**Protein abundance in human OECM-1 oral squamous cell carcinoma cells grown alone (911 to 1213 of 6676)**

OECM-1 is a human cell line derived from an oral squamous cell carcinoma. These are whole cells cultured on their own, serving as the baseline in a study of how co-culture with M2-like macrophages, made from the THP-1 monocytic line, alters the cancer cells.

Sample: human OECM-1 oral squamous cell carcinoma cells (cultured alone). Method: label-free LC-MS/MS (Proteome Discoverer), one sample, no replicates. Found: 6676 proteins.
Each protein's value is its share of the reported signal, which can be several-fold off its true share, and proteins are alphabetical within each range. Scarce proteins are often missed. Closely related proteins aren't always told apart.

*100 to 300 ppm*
Gene name,Accession
ABCF2,Q9UG63
ACAP2,Q15057
ACAT2,Q9BWD1
ACIN1,Q9UKV3
ACOT7,O00154
ACSL1,P33121
ACSL3,O95573
ADH5,P11766
ADRM1,Q16186
ADSL,P30566
AFG3L2,Q9Y4W6
AGPS,O00116
AHCYL1,O43865
AKR7A2,O43488
ALYREF,Q86V81
AP1B1,Q10567
AP3B1,O00203
ARHGAP1,Q07960
ARPC1A,Q92747
ARPC1B,O15143
ARPC3,O15145
ATP1B1,P05026
ATP2B4,P23634
ATP6V1B2,P21281
ATXN2L,Q8WWM7
BAG2,O95816
BAG6,P46379
BAIAP2,Q9UQB8
BAK1,Q16611
BCCIP,Q9P287
BPNT1,O95861
CAD,P27708
CARS1,P49589
CCAR1,Q8IX12
CCDC47,Q96A33
CCT6B,Q92526
CD2AP,Q9Y5K6
CDC73,Q6P1J9
CDH3,P22223
CDK11B,P21127
CIAPIN1,Q6FI81
CLINT1,Q14677
CMPK1,P30085
CNOT1,A5YKK6
COMT,P21964
COPE,O14579
COPS3,Q9UNS2
CORO1B,Q9BR76
CRK,P46108
CRTAP,O75718
CSTF1,Q05048
CTSD,P07339
CYB5B,O43169
DARS2,Q6PI48
DAZAP1,Q96EP5
DCTN1,Q14203
DCTN5,Q9BTE1
DDAH1,O94760
DDX23,Q9BUQ8
DDX42,Q86XP3
DERPC,P0CG12
DHX30,Q7L2E3
DLAT,P10515
DNAJB4,Q9UDY4
DNAJC9,Q8WXX5
DPM1,O60762
DYNC1I2,Q13409
DYNC1LI1,Q9Y6G9
DYNLL1,P63167
EBNA1BP2,Q99848
ECH1,Q13011
ECHS1,P30084
ECI1,P42126
EDF1,O60869
EEA1,Q15075
EEF1E1,O43324
EIF1AX,P47813
EIF2B1,Q14232
EIF3J,O75822
EIF4B,P23588
EMD,P50402
ENAH,Q8N8S7
EPHA2,P29317
EPS8L2,Q9H6S3
ESD,P10768
ESYT1,Q9BSJ8
EXOSC10,Q01780
FAF2,Q96CS3
FBL,P22087
FBXO2,Q9UK22
FBXO3,Q9UK99
FUS,P35637
G3BP2,Q9UN86
GBA1,P04062
GEMIN5,Q8TEQ6
GFPT1,Q06210
GFPT2,O94808
GNA11,P29992
GPD2,P43304
GPS1,Q13098
GRB2,P62993
GRHPR,Q9UBQ7
GRSF1,Q12849
GTF2F2,P13984
GTPBP4,Q9BZE4
H1-5,P16401
HINT1,P49773
HMGB3,O15347
HMGCS1,Q01581
HNRNPDL,O14979
HNRNPH2,P55795
HP1BP3,Q5SSJ5
HSD17B12,Q53GQ0
HSP90AB4P,Q58FF6
HSPBP1,Q9NZL4
IDE,P14735
IDH3B,O43837
IGF2R,P11717
KDM1A,O60341
KIF20A,O95235
KIF4A,O95239
KIFBP,Q96EK5
KLC1,Q07866
KPNA3,O00505
LAMC1,P11047
LAMC2,Q13753
LAMP1,P11279
LETM1,O95202
LIMS1,P48059
MAGOH,P61326
MAP2K2,P36507
MARCKS,P29966
MAT2B,Q9NZL9
MKI67,P46013
MLEC,Q14165
MOGS,Q13724
MSH2,P43246
MSH6,P52701
MT-CO2,P00403
MTCH2,Q9Y6C9
MTOR,P42345
MTREX,P42285
MYO18A,Q92614
NAA10,P41227
NAA25,Q14CX7
NAA50,Q9GZZ1
NAPA,P54920
NCAPG,Q9BPX3
NCKAP1,Q9Y2A7
NCLN,Q969V3
NDUFS1,P28331
NDUFS2,O75306
NDUFV1,P49821
NMT1,P30419
NOMO2,Q5JPE7
NOP56,O00567
NSDHL,Q15738
NT5DC1,Q5TFE4
NUDT5,Q9UKK9
NUMA1,Q14980
NUP205,Q92621
NUP98,P52948
OGDH,Q02218
OGT,O15294
OPA1,O60313
ORC4,O43929
OSBP,P22059
OTUD6B,Q8N6M0
PAFAH1B1,P43034
PALLD,Q8WX93
PDHA1,P08559
PDHB,P11177
PDLIM7,Q9NR12
PDS5A,Q29RF7
PDXDC1,Q6P996
PDXK,O00764
PGLS,O95336
PGRMC1,O00264
PLCB3,Q01970
PLOD3,O60568
PMM2,O15305
PMPCA,Q10713
PMPCB,O75439
PNN,Q9H307
PNPT1,Q8TCS8
POFUT1,Q9H488
POLR2B,P30876
PPA2,Q9H2U2
PPL,O60437
PPP1CB,P62140
PPP1R7,Q15435
PPP2R5D,Q14738
PPP3CA,Q08209
PPP5C,P53041
PPP6C,O00743
PPP6R3,Q5H9R7
PREP,P48147
PRKAR1A,P10644
PRPF40A,O75400
PRRC2C,Q9Y520
PSMB8,P28062
PSMD10,O75832
PSPC1,Q8WXF1
PTGES2,Q9H7Z7
PTPA,Q15257
PTRH2,Q9Y3E5
PXN,P49023
RAB6A,P20340
RAD50,Q92878
RAE1,P78406
RBM12,Q9NTZ6
RBM8A,Q9Y5S9
RDH11,Q8TC12
RFC2,P35250
RFC3,P40938
RFC4,P35249
RFC5,P40937
RO60,P10155
RPA2,P15927
RPL36A,P83881
RPL37A,P61513
RPLP1,P05386
RPLP2,P05387
RPN2,P04844
RPRD1B,Q9NQG5
RPS24,P62847
RTRAF,Q9Y224
SCCPDH,Q8NBX0
SEC13,P55735
SEC23B,Q15437
SEPTIN11,Q9NVA2
SERPINB1,P30740
SF1,Q15637
SLC16A3,O15427
SLC1A5,Q15758
SLC25A1,P53007
SMARCC1,Q92922
SNRNP40,Q96DI7
SNRPA1,P09661
SNRPD1,P62314
SNX12,Q9UMY4
SNX2,O60749
SOD2,P04179
SQSTM1,Q13501
SRP14,P37108
SRP54,P61011
SRPK1,Q96SB4
SRPRB,Q9Y5M8
SRSF9,Q13242
SSR4,P51571
STT3A,P46977
SUCLA2,Q9P2R7
SUCLG2,Q96I99
SUPV3L1,Q8IYB8
TBRG4,Q969Z0
TCERG1,O14776
TEDC1,Q86SX3
TFAM,Q00059
THOC3,Q96J01
THRAP3,Q9Y2W1
THUMPD1,Q9NXG2
TIAL1,Q01085
TMOD3,Q9NYL9
TNKS1BP1,Q9C0C2
TOMM40,O96008
TOP2A,P11388
TPD52L2,O43399
TPM4,P67936
TRA2B,P62995
TRIO,O75962
TRIP10,Q15642
TSN,Q15631
TSR1,Q2NL82
TUBB2A,Q13885
TUBG1,P23258
TUBGCP6,Q96RT7
TWF1,Q12792
TXLNA,P40222
U2SURP,O15042
UAP1,Q16222
UBAP2L,Q14157
UBE2I,P63279
UBE2K,P61086
UBE2L3,P68036
UBE2O,Q9C0C9
UBE2Z,Q9H832
UBR4,Q5T4S7
UCHL5,Q9Y5K5
UFL1,O94874
UGGT1,Q9NYU2
UHRF1,Q96T88
UMPS,P11172
UNC45A,Q9H3U1
UPP1,Q16831
VASP,P50552
VAT1,Q99536
VDAC3,Q9Y277
WBP11,Q9Y2W2
WDR77,Q9BQA1
XPO7,Q9UIA9
XRN2,Q9H0D6
YKT6,O15498
ZNF638,Q14966